## Homocystine

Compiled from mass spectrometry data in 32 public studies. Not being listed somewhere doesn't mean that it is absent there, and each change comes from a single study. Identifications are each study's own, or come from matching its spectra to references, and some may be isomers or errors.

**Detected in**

* blood plasma (Homo sapiens) — 3 studies
* urine (Homo sapiens) — 3 studies
* blood serum (Homo sapiens) — 3 studies
* feces (Homo sapiens) — 2 studies
* inflorescence (Arabidopsis thaliana) — 1 study
* leaf (Arabidopsis thaliana) — 1 study
* root (Arabidopsis thaliana) — 1 study
* duodenum (Canis lupus familiaris) — 1 study
* ileum (Canis lupus familiaris) — 1 study
* colon (Canis lupus familiaris) — 1 study
* rectum (Canis lupus familiaris) — 1 study
* blood serum (Canis lupus familiaris) — 1 study
* liver (Danio rerio) — 1 study
* fruit (Eriobotrya japonica) — 1 study
* pancreas (Homo sapiens) — 1 study
* cerebellum (Homo sapiens) — 1 study
* inferior temporal gyrus (Homo sapiens) — 1 study
* HEK293T cells (Homo sapiens) — 1 study
* MCF10A cells (Homo sapiens) — 1 study
* MCF7 cells (Homo sapiens) — 1 study
* juvenile (Metacarcinus magister) — 1 study
* feces (Mus musculus with Escherichia coli) — 1 study
* gastrocnemius muscle (Mus musculus) — 1 study
* cecal contents (Mus musculus with Bacteroides thetaiotaomicron with Clostridium sporogenes with Escherichia coli) — 1 study
* cecal contents (Mus musculus with Bacteroides thetaiotaomicron with Clostridium sporogenes with Escherichia coli with Clostridioides difficile) — 1 study
* blood plasma (Mus musculus) — 1 study
* lung tumor-derived cell lines (Mus musculus) — 1 study
* kidney outer medulla (Rattus norvegicus) — 1 study
* blood plasma (Tamiasciurus hudsonicus) — 1 study
* feces (microbial community with Canis lupus familiaris) — 1 study

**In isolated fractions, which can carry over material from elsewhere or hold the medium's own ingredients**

* cultured cells, ethyl acetate extract of culture broth (Escherichia coli) — 1 study
* cultured cells, culture medium (Escherichia coli) — 1 study
* culture medium (Mus musculus) — 1 study

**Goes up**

* Escherichia coli colonization vs germ-free, in feces of germ-free C57BL/6 mice: quantified only in E. coli (n=3)

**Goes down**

* moderate COVID-19 vs SARS-CoV-2 negative, in serum of patients tested for SARS-CoV-2: 5.2-fold (n=15)
* severe COVID-19 vs SARS-CoV-2 negative, in serum of patients tested for SARS-CoV-2: 6.7-fold (n=15)
* wild-type C. difficile R20291 infection vs uninfected, in cecal contents of gnotobiotic Swiss Webster mice colonized with B. thetaiotaomicron, C. sporogenes and E. coli: 2.5-fold (n=4)
* wild-type vs toxin-deficient C. difficile R20291 infection, in cecal contents of gnotobiotic Swiss Webster mice colonized with B. thetaiotaomicron, C. sporogenes and E. coli: 3.1-fold (n=5)
* moderate hyperglycemia (intensive insulin) vs severe hyperglycemia (standard insulin) in streptozotocin diabetes, in kidney cortex of male Sprague Dawley rats: 3.9-fold (n=12)

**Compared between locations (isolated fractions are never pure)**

* ileum vs duodenum, in intestinal contents of healthy adult dogs: 2.5-fold lower (n=6)